# LOC100911361 – Heterogeneous nuclear ribonucleoprotein A3-like, Rattus norvegicus

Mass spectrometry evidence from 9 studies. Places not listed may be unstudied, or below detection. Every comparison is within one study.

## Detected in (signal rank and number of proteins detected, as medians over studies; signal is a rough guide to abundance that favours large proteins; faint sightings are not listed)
lung [#110 of 5100 (1 study)]
cochlea [#160 of 2000 (1 study)]
kidney [#290 of 6200 (2 studies, 240 to 340)]
bone marrow mesenchymal stromal cells [#320 of 7300 (1 study)]
skeletal muscle [#300 of 3400 (1 study)]
PC12 cells [#310 of 3600 (1 study)]
cerebral cortex [#1400 of 3900 (1 study)]
hippocampus [#1800 of 2900 (2 studies, 1200 to 2500)]

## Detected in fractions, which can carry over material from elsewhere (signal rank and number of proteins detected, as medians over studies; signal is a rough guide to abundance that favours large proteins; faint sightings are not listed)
adrenal cortex, extracellular matrix [#9 of 170 (1 study)]

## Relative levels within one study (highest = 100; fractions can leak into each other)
testis 100, lung 74, kidney 56, skeletal muscle 35

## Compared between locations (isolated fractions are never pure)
outer fraction vs inner fraction — decellularized extracellular matrix from adult Sprague-Dawley rat adrenal cortex — 2.5× lower (n=6)
testis vs kidney — Rattus norvegicus — 1.9× higher (n=4)